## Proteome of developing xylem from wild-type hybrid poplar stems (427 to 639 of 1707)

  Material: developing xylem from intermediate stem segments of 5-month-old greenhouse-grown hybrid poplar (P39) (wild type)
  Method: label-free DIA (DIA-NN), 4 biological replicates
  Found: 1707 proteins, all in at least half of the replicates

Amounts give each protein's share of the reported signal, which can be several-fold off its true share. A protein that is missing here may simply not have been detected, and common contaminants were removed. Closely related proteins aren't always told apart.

rank	gene name	protein id	name	amount (%)
427	D5086_0000076700	A0A4U5QK58	DEAD-box ATP-dependent RNA helicase 56-like	0.041
428	D5086_0000087540	A0A4U5QHQ6	60S ribosomal protein L14	0.041
429	D5086_0000186680	A0A4U5PRS3	phosphopyruvate hydratase	0.041
430	D5086_0000116920	A0A4U5Q9T7	Patellin-3	0.041
431	PURA	A0A4U5MAC7	Adenylosuccinate synthetase, chloroplastic	0.041
432	D5086_0000000610	A0A4U5R3L9	ABC1 family protein	0.041
433	D5086_0000135860	A0A4U5Q6R1	VWFA domain-containing protein	0.041
434	D5086_0000242460	A0A4U5NRW7	Acyl-CoA-binding protein-like	0.041
435	D5086_0000226410	A0A4U5P5P1	FAM10 family protein	0.041
436	D5086_0000262040	A0A4U5MPG7	Actin family protein	0.041
437	D5086_0000268300	A0A4V6A3J6	UDP-D-APIOSE/UDP-D-XYLOSE SYNTHASE 1 family protein	0.041
438	D5086_0000071360	A0A4U5QMT0	valine--tRNA ligase	0.041
439	D5086_0000325340	A0A4U5LSZ1	Thioredoxin family protein	0.041
440	D5086_0000164990	A0A4U5PXK0	inorganic diphosphatase	0.041
441	D5086_0000207690	A0A4U5PNJ8	non-reducing end alpha-L-arabinofuranosidase	0.041
442	D5086_0000226530	A0A4U5P4G4	Monocopper oxidase family protein	0.04
443	D5086_0000281090	A0A4U5N828	peptidylprolyl isomerase	0.04
444	D5086_0000165770	A0A4U5PXI5	Peptidyl-prolyl cis-trans isomerase	0.04
445	D5086_0000136230	A0A4V6A934	Putative 26S proteasome non-ATPase regulatory subunit 3	0.04
446	D5086_0000280840	A0A4U5N767	Costars family protein	0.04
447	D5086_0000192960	A0A4U5PRA8	methionine S-methyltransferase	0.039
448	D5086_0000325100	A0A4U5LT00	fumarate hydratase	0.039
449	D5086_0000294000	A0A4U5MWM7	UDP-glucose 6-dehydrogenase	0.039
450	D5086_0000036650	A0A4U5QVB4	GTP-binding protein Sar1	0.039
451	D5086_0000212800	A0A4V6A7F4	BiP isoform A family protein	0.039
452	D5086_0000100130	A0A4U5QE16	Glutathione reductase	0.039
453	D5086_0000191810	A0A4U5PSX4	Clathrin interactor EPSIN 1	0.039
454	D5086_0000064190	A0A4U5QPQ7	Glutamine synthetase	0.038
455	D5086_0000222730	A0A4U5P5I6	Uncharacterized protein	0.038
456	D5086_0000319860	A0A4U5MBB3	Coatomer subunit beta'	0.038
457	D5086_0000276430	A0A4U5NA98	26S proteasome non-ATPase regulatory subunit family protein	0.038
458	D5086_0000292580	A0A4U5MXB5	Protein TPLATE	0.038
459	D5086_0000048940	A0A4U5QW80	Elongation factor 1B alpha-subunit 2 family protein	0.038
460	D5086_0000115770	A0A4U5Q3C5	TRASH domain-containing protein	0.038
461	D5086_0000088350	A0A4U5QGK9	Centromere-associated protein E-like	0.038
462	D5086_0000173100	A0A4U5MC99	beta-glucosidase	0.038
463	D5086_0000090270	A0A4V6AA62	Eukaryotic translation initiation factor 3 subunit E	0.037
464	D5086_0000001300	A0A4U5R518	Protein disulfide isomerase-like 2-3	0.037
465	D5086_0000177610	A0A4U5PUX5	26S proteasome regulatory subunit family protein	0.037
466	D5086_0000012180	A0A4U5R1C7	40S ribosomal protein S24	0.037
467	D5086_0000098520	A0A4U5QDV0	eRF1 domain-containing protein	0.037
468	D5086_0000174710	A0A4U5PU66	Protein SPIRAL1-like 5	0.037
469	D5086_0000102730	A0A4U5QDP5	3-oxoacyl-[acyl-carrier-protein] synthase	0.037
470	D5086_0000303430	A0A4U5MQ44	Elongation factor Tu	0.037
471	D5086_0000096900	A0A4U5QIT5	Elongation factor 2 family protein	0.037
472	D5086_0000289230	A0A4U5MYA6	Uncharacterized protein	0.037
473	D5086_0000075220	A0A4U5QPI0	Ketose-bisphosphate aldolase class-II family protein	0.037
474	D5086_0000293210	A0A4U5MXH1	TOM1-like protein 2	0.036
475	D5086_0000158120	A0A4U5Q0J0	Cupin family protein	0.036
476	D5086_0000006550	A0A4U5R321	UspA domain-containing protein	0.036
477	D5086_0000068690	A0A4U5QM62	Aspartate aminotransferase	0.036
478	D5086_0000060620	A0A4U5QUY6	Glyceraldehyde-3-phosphate dehydrogenase	0.036
479	D5086_0000067160	A0A4U5QMS8	CLIP-associated protein isoform X1	0.036
480	D5086_0000177460	A0A4U5PUX8	Pinoresinol-lariciresinol reductase family protein	0.036
481	D5086_0000116770	A0A4U5Q9E7	Xylulose kinase	0.036
482	D5086_0000134760	A0A4U5NN58	40S ribosomal protein S25	0.035
483	D5086_0000097590	A0A4U5QFT5	phenylalanine--tRNA ligase	0.035
484	D5086_0000176240	A0A4U5PVQ9	FAM10 family protein	0.035
485	D5086_0000062430	A0A4V6AAW3	DUF4057 domain-containing protein	0.035
486	D5086_0000077780	A0A4V6AB86	Eukaryotic translation initiation factor 3 subunit B	0.035
487	D5086_0000009550	A0A4U5R1X2	MPN domain-containing protein	0.035
488	D5086_0000004660	A0A4U5R5C2	Hydroxyproline-rich glycoprotein	0.035
489	D5086_0000022310	A0A4U5QZ11	eIF4-gamma/eIF5/eIF2-epsilon domain-containing family protein	0.035
490	D5086_0000156090	A0A4U5Q291	Anamorsin homolog	0.035
491	D5086_0000314220	A0A4U5MAT3	AP-2 complex subunit alpha	0.035
492	D5086_0000081310	A0A4U5QK93	AP47/50p mRNA family protein	0.035
493	D5086_0000256690	A0A4U5NPM4	DREPP plasma membrane polypeptide family protein	0.035
494	D5086_0000070420	A0A4U5QLV1	60S ribosomal protein L5-like	0.034
495	D5086_0000304820	A0A4U5MNE7	Eukaryotic translation initiation factor 5B	0.034
496	D5086_0000128260	A0A4U5QAP4	Glucose-6-phosphate 1-dehydrogenase	0.034
497	D5086_0000017000	A0A4U5R1V7	60S ribosomal protein L35	0.034
498	D5086_0000219170	A0A4V6A5N5	Uncharacterized protein	0.034
499	D5086_0000306750	A0A4V6A001	Ribonuclease	0.034
500	D5086_0000157400	A0A4U5Q014	UDP-glucose 6-dehydrogenase	0.033
501	D5086_0000156070	A0A4U5Q0V9	3-deoxy-8-phosphooctulonate synthase	0.033
502	D5086_0000096570	A0A4U5QF09	Trans-cinnamate 4-hydroxylase	0.033
503	D5086_0000075570	A0A4U5QKK6	Transducin family protein	0.033
504	D5086_0000008590	A0A4U5Q1V6	40S ribosomal protein S18	0.033
505	D5086_0000294910	A0A4U5MX93	Phosphoglycerate kinase	0.033
506	D5086_0000155660	A0A4U5Q1L7	60S ribosomal L18a	0.033
507	D5086_0000173400	A0A4U5PVC5	UBIQUITIN-SPECIFIC PROTEASE 20 family protein	0.032
508	D5086_0000033990	A0A4U5QW20	Transducin family protein	0.032
509	D5086_0000097570	A0A4U5QG04	asparagine--tRNA ligase	0.032
510	D5086_0000325320	A0A4V5ZX99	arginine--tRNA ligase	0.032
511	D5086_0000006580	A0A4U5R761	Ubiquitin carboxyl-terminal hydrolase	0.032
512	D5086_0000059940	A0A4U5QTD4	3-isopropylmalate dehydratase	0.032
513	D5086_0000057790	A0A4U5QTV5	Heat shock 70 kDa protein, mitochondrial	0.032
514	D5086_0000314940	A0A4V5ZZ27	Citrate synthase	0.032
515	D5086_0000263480	A0A4U5NJT5	Eukaryotic translation initiation factor 3 subunit I	0.032
516	D5086_0000027880	A0A4U5QXM4	UMP-CMP kinase	0.032
517	D5086_0000053740	A0A4U5QRD0	20 kDa chaperonin, chloroplastic-like	0.032
518	D5086_0000171440	A0A4U5PWZ1	Ubiquitin-conjugating enzyme family protein	0.031
519	D5086_0000015200	A0A4V6ACM5	Dihydropyrimidine dehydrogenase	0.031
520	D5086_0000143140	A0A4U5Q4C2	Glycine cleavage system H protein	0.031
521	D5086_0000118960	A0A4U5Q9J0	Tubulin alpha chain	0.031
522	D5086_0000009140	A0A4U5R714	3-hydroxyisobutyryl-CoA hydrolase	0.031
523	D5086_0000234030	A0A4U5P489	Proteasome subunit alpha type	0.031
524	D5086_0000165140	A0A4U5Q2I4	Uncharacterized protein	0.031
525	D5086_0000298820	A0A4U5MWE1	IST1-like	0.031
526	D5086_0000237080	A0A4U5P2U6	DNA damage-inducible protein 1-like	0.031
527	D5086_0000144790	A0A4U5Q2H9	60S ribosomal protein L18	0.031
528	D5086_0000137170	A0A4U5Q4R0	RNA helicase	0.031
529	D5086_0000305260	A0A4U5MP84	Pyruvate kinase	0.031
530	D5086_0000275430	A0A4U5N9J9	Importin beta-2 family protein	0.03
531	D5086_0000056070	A0A4U5QQW1	mannan endo-1,4-beta-mannosidase	0.03
532	D5086_0000244490	A0A4U5NQA1	SEC1-family transport family protein	0.03
533	D5086_0000149400	A0A4U5Q187	Alpha-L-arabinofuranosidase B arabinose-binding domain-containing protein	0.03
534	D5086_0000039430	A0A4U5QUK5	Transportin-1-like	0.03
535	D5086_0000050190	A0A4U5QVY6	60S ribosomal protein L22-2	0.03
536	D5086_0000299780	A0A4U5MPC9	ubiquitinyl hydrolase 1	0.03
537	D5086_0000057450	A0A4U5QR67	AP-1 complex subunit gamma	0.03
538	D5086_0000291730	A0A4U5MXJ5	malate dehydrogenase	0.03
539	D5086_0000328930	A0A4U5LQA8	Monothiol glutaredoxin-S17-like	0.03
540	D5086_0000276890	A0A4U5N7N6	MPN domain-containing protein	0.03
541	D5086_0000130740	A0A4U5Q6G7	Fumarylacetoacetase	0.03
542	D5086_0000264220	A0A4U5M607	40S ribosomal protein S16	0.029
543	D5086_0000085820	A0A4V6AA76	glutathione transferase	0.029
544	D5086_0000020060	A0A4U5R5W6	Tyrosine--tRNA ligase	0.029
545	D5086_0000243400	A0A4U5NPN0	Protein kinase domain-containing protein	0.029
546	D5086_0000054750	A0A4U5QQG2	Cell division cycle protein 48-like isoform X2	0.029
547	D5086_0000012210	A0A4U5R6C4	Protein transport protein Sec24-like	0.029
548	D5086_0000096610	A0A4U5QEX4	Eukaryotic translation initiation factor 2 beta subunit family protein	0.029
549	D5086_0000215040	A0A4U5PLX9	MIF4G domain-containing family protein	0.029
550	D5086_0000135340	A0A4U5Q9K2	Ubiquitin fusion degradation protein 1-like	0.029
551	D5086_0000123130	A0A4U5Q918	Translation elongation factor EF1B beta/delta subunit guanine nucleotide exchange domain-containing protein	0.029
552	D5086_0000211780	A0A4U5PLX6	FAD/NAD(P)-binding domain-containing protein	0.029
553	D5086_0000022300	A0A4U5QZ12	isopentenyl-diphosphate Delta-isomerase	0.029
554	D5086_0000092150	A0A4U5QLI5	Eukaryotic translation initiation factor 3 subunit L	0.029
555	D5086_0000058010	A0A4U5QRI2	Aminotransferase class I/classII domain-containing protein	0.029
556	D5086_0000160040	A0A4U5PYS3	glutathione transferase	0.029
557	D5086_0000021990	A0A4U5R0A6	Superoxide dismutase	0.029
558	D5086_0000201350	A0A4U5PN41	Farnesyl-pyrophosphate synthetase fps2 family protein	0.029
559	D5086_0000031780	A0A4U5QWA6	Protein SGT1 homolog	0.029
560	D5086_0000290870	A0A4U5MZM8	Proteasome subunit beta	0.028
561	D5086_0000015830	A0A4U5QZG2	Delta-1-pyrroline-5-carboxylate synthase	0.028
562	D5086_0000104850	A0A4U5QCP9	Eukaryotic translation initiation factor 3 subunit M	0.028
563	D5086_0000075610	A0A4V6AB02	Guanine nucleotide-binding protein subunit beta-like protein	0.028
564	D5086_0000223470	A0A4U5P6W0	Glutathione S-transferase	0.028
565	D5086_0000277580	A0A4U5N7Z0	Cysteine proteinase	0.028
566	D5086_0000215840	A0A4U5PN57	Exportin-1-like isoform X1	0.028
567	D5086_0000082950	A0A4U5QNR3	Patellin-3-like	0.028
568	D5086_0000010250	A0A4U5R236	Triosephosphate isomerase, cytosolic	0.028
569	D5086_0000173570	A0A4U5PY76	Proteasome subunit alpha type	0.028
570	D5086_0000191620	A0A4U5PQY6	Far upstream element-binding protein 1-like isoform X2	0.028
571	D5086_0000262610	A0A4U5NL33	60S ribosomal protein L27	0.028
572	D5086_0000180990	A0A4U5PTP4	Proteasome subunit beta	0.028
573	D5086_0000176180	A0A4U5PZN6	Calmodulin family protein	0.028
574	D5086_0000013530	A0A4U5R2X0	Probable 6-phosphogluconolactonase	0.028
575	D5086_0000284460	A0A4U5N0Q2	Tryptophan synthase beta chain-like PALP domain-containing protein	0.028
576	D5086_0000041370	A0A4U5QSQ6	acetate--CoA ligase	0.028
577	D5086_0000220200	A0A4U5MWG4	methenyltetrahydrofolate cyclohydrolase	0.028
578	D5086_0000294230	A0A4U5MWV6	Eukaryotic translation initiation factor 5A	0.027
579	D5086_0000220850	A0A4U5P6U9	Cinnamyl-alcohol dehydrogenase family protein	0.027
580	D5086_0000328800	A0A4U5LQ75	Vesicle-fusing ATPase	0.027
581	D5086_0000067870	A0A4U5QMG1	AP-4 complex subunit epsilon	0.027
582	D5086_0000175170	A0A4U5PUP8	Glutathione S-transferase T1	0.027
583	D5086_0000176290	A0A4V6A812	Hsp70-Hsp90 organizing protein 3-like	0.027
584	D5086_0000293430	A0A4U5MWP0	Stress-response A/B barrel domain-containing protein	0.027
585	D5086_0000196550	A0A4U5PS38	AP-4 complex subunit mu isoform X1	0.027
586	D5086_0000291150	A0A4U5MZG7	Clathrin interactor EPSIN 2	0.027
587	D5086_0000270430	A0A4U5N9H5	Calreticulin	0.027
588	D5086_0000120790	A0A4U5Q924	TOG domain-containing protein	0.027
589	D5086_0000237450	A0A4U5P1X9	Chaperone protein ClpC, chloroplastic	0.027
590	D5086_0000252670	A0A4U5NPM7	glutamine--tRNA ligase	0.027
591	D5086_0000189090	A0A4V6A7P9	KOW domain-containing protein	0.026
592	D5086_0000243930	A0A4U5NRN7	Fasciclin-like AGP 9	0.026
593	D5086_0000221240	A0A4U5P5U6	Peptidyl-prolyl cis-trans isomerase	0.026
594	D5086_0000023520	A0A4U5QYT1	14-3-3 protein 7-like	0.026
595	D5086_0000168710	A0A4U5PWC1	E1 ubiquitin-activating enzyme	0.026
596	D5086_0000099520	A0A4U5QE26	Nuclear transport factor 2 family protein	0.026
597	D5086_0000005010	A0A4U5LSB9	UBC core domain-containing protein	0.026
598	D5086_0000019130	A0A4U5R0A2	Diphosphomevalonate decarboxylase	0.026
599	D5086_0000179370	A0A4U5PTR1	SH3 domain-containing protein	0.026
600	D5086_0000022650	A0A4U5R090	Inosine-uridine preferring nucleoside hydrolase family protein	0.026
601	D5086_0000177160	A0A4U5PUV0	Acyl-CoA-binding protein	0.026
602	D5086_0000257200	A0A4U5NNH1	NADP-dependent oxidoreductase domain-containing protein	0.026
603	D5086_0000179930	A0A4U5P237	60S ribosomal protein L34	0.026
604	D5086_0000091630	A0A4U5QHK9	NAD(P)-binding domain-containing protein	0.026
605	D5086_0000264660	A0A4V6A3L6	Proteasome subunit beta	0.026
606	D5086_0000245490	A0A4U5NPV0	6-phosphogluconate dehydrogenase, decarboxylating	0.026
607	D5086_0000064520	A0A4U5QNE4	Prefoldin subunit 5	0.026
608	D5086_0000211320	A0A4U5PKW6	Glutathione peroxidase	0.025
609	D5086_0000067950	A0A4U5QMH2	Quinone oxidoreductase-like family protein	0.025
610	D5086_0000015990	A0A4U5QZV6	phosphoribosylformylglycinamidine synthase	0.025
611	D5086_0000020550	A0A4U5R105	ABC transporter	0.025
612	D5086_0000219430	A0A4U5P7F5	Uncharacterized protein	0.025
613	D5086_0000012500	A0A4U5R1T1	Superoxide dismutase	0.025
614	D5086_0000033810	A0A4U5QW27	N-alpha-acetyltransferase 16, NatA auxiliary subunit-like	0.025
615	D5086_0000315190	A0A4U5MAJ2	125 kDa kinesin-related protein isoform X2	0.025
616	D5086_0000163920	A0A4U5NSF7	Ribosomal protein	0.025
617	D5086_0000139180	A0A4U5Q547	26S proteasome non-ATPase regulatory subunit 2 homolog	0.025
618	D5086_0000291620	A0A4U5MXI7	Auxin transport protein BIG isoform X3	0.025
619	D5086_0000285650	A0A4U5MZS1	Xylem cysteine peptidase 2B	0.025
620	D5086_0000296930	A0A4U5MY26	14-3-3 domain-containing protein	0.025
621	D5086_0000067580	A0A4U5QMZ9	Acid phosphatase 1-like	0.025
622	D5086_0000015870	A0A4V6ABY4	Eukaryotic translation initiation factor 3 subunit G	0.025
623	D5086_0000017940	A0A4U5QZY8	Phenylalanine ammonia-lyase	0.025
624	D5086_0000278210	A0A4U5NAE8	Transcription factor LIM family protein	0.025
625	D5086_0000124230	A0A4U5Q9A5	Cell division cycle protein 48-like	0.025
626	D5086_0000326800	A0A4V5ZXA5	Protein transport protein SEC31-like B-like	0.025
627	D5086_0000286320	A0A4U5MZJ2	Prolyl endopeptidase	0.024
628	D5086_0000053890	A0A4V6ABP9	Eukaryotic translation initiation factor 3 subunit K	0.024
629	D5086_0000135360	A0A4U5Q6L8	NADP dependent sorbitol 6-phosphate dehydrogenase family protein	0.024
630	D5086_0000069990	A0A4U5QMY7	GTP-binding family protein	0.024
631	D5086_0000222500	A0A4U5P5N0	65-kDa microtubule-associated protein 1-like	0.024
632	D5086_0000208960	A0A4U5PLZ8	Tubulin beta chain	0.024
633	D5086_0000191670	A0A4U5PQY7	Serine hydroxymethyltransferase	0.024
634	D5086_0000039760	A0A4U5Q9Q5	Proteasome subunit alpha type	0.024
635	D5086_0000190640	A0A4U5PVH9	Methylthioribose-1-phosphate isomerase	0.024
636	D5086_0000157210	A0A4U5PZ83	Eukaryotic translation initiation factor 5A	0.024
637	D5086_0000145180	A0A4U5Q6N2	ACB domain-containing protein	0.024
638	D5086_0000221720	A0A4U5P5W2	phosphopyruvate hydratase	0.024
639	D5086_0000260030	A0A4U5MAX9	Large ribosomal subunit protein uL15/eL18 domain-containing protein	0.024